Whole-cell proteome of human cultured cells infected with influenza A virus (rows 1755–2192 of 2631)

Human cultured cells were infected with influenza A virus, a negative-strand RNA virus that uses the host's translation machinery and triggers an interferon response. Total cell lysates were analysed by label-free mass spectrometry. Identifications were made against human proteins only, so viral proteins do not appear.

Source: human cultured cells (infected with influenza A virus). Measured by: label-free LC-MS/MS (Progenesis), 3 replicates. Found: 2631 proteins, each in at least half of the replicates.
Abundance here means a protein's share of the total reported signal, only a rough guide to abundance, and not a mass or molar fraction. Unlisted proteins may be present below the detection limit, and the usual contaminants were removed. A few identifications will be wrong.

| gene | share (ppm) |
| --- | --- |
| EXOC4 | 24 |
| UTRN | 24 |
| TEX10 | 24 |
| NSA2 | 24 |
| PFDN6 | 24 |
| MTX1 | 24 |
| DPY30 | 24 |
| UPP1 | 24 |
| TMUB2 | 24 |
| ATP6V1G1 | 24 |
| GBE1 | 24 |
| PUM3 | 24 |
| CDC5L | 24 |
| RIDA | 24 |
| SIN3A | 24 |
| TMEM106B | 24 |
| ACAD9 | 24 |
| MRPL43 | 24 |
| SEC61B | 24 |
| METTL16 | 23 |
| PABPC4 | 23 |
| BYSL | 23 |
| PCYT1A | 23 |
| RBM17 | 23 |
| RBM27 | 23 |
| AP1M1 | 23 |
| GLA | 23 |
| CPS1 | 23 |
| ARID1A | 23 |
| CPSF2 | 23 |
| TSPAN4 | 23 |
| ACOT2 | 23 |
| LGMN | 23 |
| SERPINB1 | 23 |
| MRM3 | 23 |
| TWF2 | 23 |
| MID1 | 23 |
| INTS3 | 23 |
| MRPS16 | 23 |
| MINPP1 | 23 |
| EMC10 | 23 |
| HLA-B | 22 |
| ENO2 | 22 |
| F11R | 22 |
| HMGN1 | 22 |
| RAB6C | 22 |
| BAIAP2L1 | 22 |
| ARPC1A | 22 |
| ELOVL5 | 22 |
| TIMM8B | 22 |
| RRAS2 | 22 |
| AKAP17A | 22 |
| SMARCB1 | 22 |
| NAA15 | 22 |
| ARK2N | 22 |
| UTP14A | 22 |
| PRPF3 | 22 |
| PACSIN2 | 22 |
| IGF2BP3 | 22 |
| PFDN1 | 22 |
| IRF2BPL | 22 |
| GNAQ | 22 |
| MICOS10 | 22 |
| RNF40 | 22 |
| RALB | 22 |
| RNF20 | 22 |
| AP1B1 | 22 |
| OSBPL8 | 22 |
| COA7 | 22 |
| CAVIN3 | 21 |
| FTO | 21 |
| TTC19 | 21 |
| CASK | 21 |
| FAR1 | 21 |
| KRI1 | 21 |
| NUP85 | 21 |
| ME1 | 21 |
| MRPL13 | 21 |
| DNAJC10 | 21 |
| ENAH | 21 |
| STX7 | 21 |
| EMC4 | 21 |
| LPP | 21 |
| GNA11 | 21 |
| CORO1B | 21 |
| P4HA1 | 21 |
| THOC5 | 21 |
| SAFB2 | 21 |
| NOP16 | 21 |
| PML | 20 |
| GRB2 | 20 |
| GOLPH3 | 20 |
| GAA | 20 |
| RSU1 | 20 |
| SCAF4 | 20 |
| HDHD3 | 20 |
| NECTIN2 | 20 |
| ATP6V1C1 | 20 |
| PNN | 20 |
| NDUFA7 | 20 |
| MTPAP | 20 |
| SEH1L | 20 |
| ME3 | 20 |
| TSNAX | 20 |
| DHCR24 | 20 |
| PDHX | 20 |
| EARS2 | 20 |
| MPZL1 | 20 |
| PMM2 | 20 |
| RFC2 | 20 |
| BPHL | 20 |
| ZFP91 | 20 |
| PIR | 20 |
| ITPRIP | 20 |
| DYNLT3 | 20 |
| AKR1A1 | 20 |
| FLII | 19 |
| RAB9A | 19 |
| MRPS25 | 19 |
| HARS2 | 19 |
| FHL2 | 19 |
| PRXL2A | 19 |
| LUC7L | 19 |
| NCOA5 | 19 |
| AIP | 19 |
| HIBCH | 19 |
| SMARCA5 | 19 |
| H1-0 | 19 |
| DNAJC11 | 19 |
| ERLEC1 | 19 |
| PBDC1 | 19 |
| ARL2 | 19 |
| AIFM2 | 19 |
| SH3KBP1 | 19 |
| STX4 | 19 |
| PUS1 | 19 |
| CWC27 | 19 |
| SDHC | 19 |
| PPP1R7 | 19 |
| KLC2 | 19 |
| FECH | 19 |
| PCID2 | 19 |
| CPSF3 | 19 |
| ATP13A1 | 18 |
| DTD1 | 18 |
| MRRF | 18 |
| RAB32 | 18 |
| XRCC1 | 18 |
| RACGAP1 | 18 |
| DNAJB6 | 18 |
| MRPL38 | 18 |
| NUP188/MCOLN3 | 18 |
| CD68 | 18 |
| ADISSP | 18 |
| COPS7A | 18 |
| USP3 | 18 |
| ARPC5L | 18 |
| MGLL | 18 |
| MRPS14 | 18 |
| ECPAS | 18 |
| EXOSC8 | 18 |
| P4HA2 | 18 |
| UTP3 | 18 |
| TUBAL3 | 18 |
| VRK1 | 18 |
| LSM4 | 18 |
| TIMM22 | 18 |
| AFG3L2 | 18 |
| PRC1 | 18 |
| NMT1 | 18 |
| ACBD5 | 18 |
| RPP40 | 18 |
| PAPSS1 | 18 |
| HERC4 | 18 |
| ADSL | 17 |
| SCAF8 | 17 |
| PRCC | 17 |
| SLC38A2 | 17 |
| CHRAC1 | 17 |
| EXD2 | 17 |
| SMN1 | 17 |
| PEX11B | 17 |
| LYPLA1 | 17 |
| PGLS | 17 |
| CARS1 | 17 |
| DDX41 | 17 |
| MRC2 | 17 |
| SCAF1 | 17 |
| HLA-C | 17 |
| TBL1XR1 | 17 |
| MEAK7 | 17 |
| UTP6 | 17 |
| GPATCH4 | 17 |
| CCNT1 | 17 |
| MRPL47 | 17 |
| NXF1 | 17 |
| PTDSS1 | 17 |
| CRTAP | 17 |
| SMARCE1 | 17 |
| NOC4L | 17 |
| PRPS1 | 17 |
| TCEAL4 | 17 |
| SRI | 17 |
| HDAC1 | 17 |
| MRPS30 | 17 |
| PPIL1 | 17 |
| CMC2 | 17 |
| SUN1 | 16 |
| NDUFAF4 | 16 |
| EXOSC6 | 16 |
| FAM162A | 16 |
| PIP4P1 | 16 |
| ARFIP1 | 16 |
| YIF1A | 16 |
| XPO5 | 16 |
| CNOT1 | 16 |
| CUSTOS | 16 |
| EXOSC1 | 16 |
| ITGA6 | 16 |
| C8orf82 | 16 |
| GPX8 | 16 |
| CLMN | 16 |
| TMEM167A | 16 |
| MICU2 | 16 |
| NT5C2 | 16 |
| ATP6V0A1 | 16 |
| LSM8 | 16 |
| ITGB4 | 16 |
| DRAP1 | 16 |
| GOLGA2 | 16 |
| RPF2 | 16 |
| ZYX | 16 |
| PURA | 16 |
| PLRG1 | 16 |
| GATAD2B | 16 |
| ANAPC7 | 16 |
| FASTKD2 | 16 |
| PRKRA | 16 |
| PPP5C | 16 |
| BAG5 | 16 |
| CIAO1 | 15 |
| IDI1 | 15 |
| MACF1 | 15 |
| CNPY3 | 15 |
| CD38 | 15 |
| PAWR | 15 |
| PSMD10 | 15 |
| RAB8A/RAB8B | 15 |
| APOO | 15 |
| GSK3A | 15 |
| CLPTM1L | 15 |
| COPG2 | 15 |
| GDAP1 | 15 |
| CREB1 | 15 |
| MRPS2 | 15 |
| ROCK2 | 15 |
| MAP2K4 | 15 |
| ERBIN | 15 |
| AKAP1 | 15 |
| LAMTOR2 | 15 |
| MRPL24 | 15 |
| SIPA1L3 | 15 |
| VKORC1L1 | 15 |
| RCOR1 | 15 |
| SERPINB6 | 15 |
| PXN | 15 |
| TAPBP | 15 |
| NDUFAF3 | 15 |
| GLB1 | 15 |
| PARN | 15 |
| LEO1 | 15 |
| DBNL | 15 |
| NAA50 | 15 |
| RAD21 | 15 |
| PGM2 | 15 |
| GMFB | 15 |
| MRPS26 | 15 |
| HMGCS1 | 14 |
| FMR1 | 14 |
| MAFF | 14 |
| THOP1 | 14 |
| RING1 | 14 |
| TSEN34 | 14 |
| LUZP1 | 14 |
| PCMT1 | 14 |
| PRPF38A | 14 |
| FKBP5 | 14 |
| DNAJB4 | 14 |
| SNX12 | 14 |
| CAMK2D | 14 |
| EMC3 | 14 |
| RBBP5 | 14 |
| MARCHF5 | 14 |
| KIF23 | 14 |
| PTPN11 | 14 |
| RPL7L1 | 14 |
| SLC35E1 | 14 |
| MFAP1 | 14 |
| SLC35F6 | 14 |
| NELFB | 14 |
| EXOSC10 | 14 |
| TIMMDC1 | 14 |
| MAPK1 | 14 |
| CIRBP | 14 |
| SMARCA1 | 14 |
| GALE | 14 |
| ALG1 | 14 |
| AP3B1 | 14 |
| NOL10 | 14 |
| STRBP | 14 |
| TNS3 | 14 |
| TNFRSF10B | 14 |
| GTF3C1 | 14 |
| RAD23A | 13 |
| TPP2 | 13 |
| CWF19L1 | 13 |
| PAPOLA | 13 |
| MIA2 | 13 |
| STXBP3 | 13 |
| GPKOW | 13 |
| CDK12 | 13 |
| FAM120A | 13 |
| FOXK1 | 13 |
| TIPRL | 13 |
| ALG2 | 13 |
| SEPTIN10 | 13 |
| PPIL4 | 13 |
| ABRACL | 13 |
| NCAPG | 13 |
| DDX20 | 13 |
| ZC3H11A | 13 |
| NNT | 13 |
| CSNK2A2 | 13 |
| RBM47 | 13 |
| WBP2 | 13 |
| RDH14 | 13 |
| RPL36AL | 13 |
| UNC93B1 | 13 |
| EPN1 | 13 |
| CNN2 | 13 |
| GDI1 | 13 |
| SMC2 | 13 |
| POLR2H | 13 |
| NELFA | 13 |
| SLC35B2 | 13 |
| PALM2AKAP2 | 12 |
| CMC1 | 12 |
| MRPL27 | 12 |
| RFC5 | 12 |
| CLUH | 12 |
| IAH1 | 12 |
| LIG3 | 12 |
| MAGT1 | 12 |
| NT5DC3 | 12 |
| RAP2B | 12 |
| SGPL1 | 12 |
| FLAD1 | 12 |
| COPZ1 | 12 |
| SACM1L | 12 |
| RFC4 | 12 |
| UBA3 | 12 |
| CHCHD5 | 12 |
| GTF2B | 12 |
| RCL1 | 12 |
| TST | 12 |
| OXLD1 | 12 |
| NCAPH | 12 |
| PRPF39 | 12 |
| CDCP1 | 12 |
| NUDT19 | 12 |
| CWC22 | 12 |
| MYO18A | 12 |
| UBR4 | 12 |
| COIL | 12 |
| MRPS7 | 12 |
| THOC3 | 12 |
| DYNLRB1 | 12 |
| TMX3 | 12 |
| TACC1 | 12 |
| DHX16 | 12 |
| CBX8 | 12 |
| HGS | 12 |
| HMGCL | 12 |
| STK24 | 12 |
| HMBS | 12 |
| GOLIM4 | 12 |
| GLYR1 | 11 |
| SLC16A3 | 11 |
| SLC25A4 | 11 |
| STX8 | 11 |
| SEC16A | 11 |
| NCAPD2 | 11 |
| CDK11A | 11 |
| UBR5 | 11 |
| SPG21 | 11 |
| CUL3 | 11 |
| ACOT1 | 11 |
| RNF113A | 11 |
| ARF5 | 11 |
| BCAS2 | 11 |
| POLRMT | 11 |
| CHCHD1 | 11 |
| UBE2K | 11 |
| DPP7 | 11 |
| PUS7 | 11 |
| SEC63 | 11 |
| MTA1 | 11 |
| TEFM | 11 |
| FERMT2 | 11 |
| MRPS6 | 11 |
| ABHD17B | 11 |
| EFL1 | 11 |
| OGT | 11 |
| MSMO1 | 11 |
| SMCHD1 | 11 |
| MFSD5 | 11 |
| RSF1 | 11 |
| PDE12 | 11 |
| HNRNPA1L3 | 11 |
| MRPL17 | 11 |
| RAB11FIP5 | 11 |
| DYNC1LI2 | 11 |
| DCUN1D1 | 10 |
| ALDH5A1 | 10 |
| COPS7B | 10 |
| DYNLL2 | 10 |
| MAP1S | 10 |
| IFIT1 | 10 |
| MRPS18A | 10 |
| APOBEC3C | 10 |
| CRAT | 10 |
| AAR2 | 10 |
| MRGBP | 10 |
| CTBP1 | 10 |
| RBM42 | 10 |
| RIF1 | 10 |
| TTC1 | 10 |
| WFS1 | 10 |